== TG 20:4_16:1_16:1 ==

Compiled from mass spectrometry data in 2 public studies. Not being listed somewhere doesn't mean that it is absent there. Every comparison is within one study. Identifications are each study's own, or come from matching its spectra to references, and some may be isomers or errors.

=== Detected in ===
blood plasma (Homo sapiens) | 1 study
lung (Mus musculus) | 1 study
lung (Mus musculus with Mycobacterium tuberculosis) | 1 study

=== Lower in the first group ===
12 weeks after Mycobacterium tuberculosis infection vs uninfected — lung of adult female BALB/c mice — 1.9× (n=5)